Title: Drosophila melanogaster Cys (Cystatin-like protein)

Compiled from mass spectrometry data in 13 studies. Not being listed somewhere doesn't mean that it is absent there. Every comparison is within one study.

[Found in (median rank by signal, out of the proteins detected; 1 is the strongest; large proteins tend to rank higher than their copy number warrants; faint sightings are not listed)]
prepupa	no. 600 of 6900 (1 study)
head	no. 520 of 4600 (4 studies, 260 to 3900)
testis	no. 680 of 5700 (1 study)
whole body	no. 650 of 3100 (3 studies, 290 to 1800)
larva	no. 1000 of 5100 (2 studies, 320 to 1800)
preblastoderm embryo extract	no. 850 of 2500 (1 study)
female reproductive tract	no. 960 of 1700 (1 study)

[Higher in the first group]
POLγ exonuclease-deficient mtDNA mutator vs tamas wild-type control, in fat body of third instar Drosophila melanogaster larvae: 2.4-fold (n=4)
POLγ exonuclease-deficient mtDNA mutator vs tamas wild-type control, in whole third instar Drosophila melanogaster larvae: 1.9-fold (n=4)

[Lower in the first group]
P. entomophila infection (6 h) vs uninfected, in dissected guts of adult male Drosophila melanogaster: 2.7-fold (n=5)
P. entomophila infection (16 h) vs uninfected, in dissected guts of adult male Drosophila melanogaster: 2.2-fold (n=5)

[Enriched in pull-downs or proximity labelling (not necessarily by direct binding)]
Golgi Mgat2-TurboID vs lacZ control without TurboID, in biotinylated proteins pulled down from larval hemolymph of Drosophila melanogaster expressing a biotin ligase in the fat body: quantified only in Golgi Mgat2-TurboID (n=3)
Golgi Mgat2-TurboID vs cytosolic V5-TurboID, in biotinylated proteins pulled down from larval hemolymph of Drosophila melanogaster expressing a biotin ligase in the fat body: 130-fold (n=3)
ER BirA*G3-ER vs lacZ control without TurboID, in biotinylated proteins pulled down from larval hemolymph of Drosophila melanogaster expressing a biotin ligase in the fat body: quantified only in ER BirA*G3 (n=3)